LOC100811720 (Large ribosomal subunit protein uL6 N-terminal domain-containing protein), Glycine max

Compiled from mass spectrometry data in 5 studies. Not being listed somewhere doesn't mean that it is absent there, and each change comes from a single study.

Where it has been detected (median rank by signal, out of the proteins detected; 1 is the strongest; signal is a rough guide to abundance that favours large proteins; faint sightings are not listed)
- seed [#200 of 3500 (1 study)]
- root [#300 of 5500 (1 study)]
- tofu [#240 of 1300 (1 study)]
- tempeh (microbial community with Glycine max) [#280 of 1100 (1 study)]
- alternative protein food [#710 of 4300 (1 study)]
- radicle [#610 of 3100 (1 study)]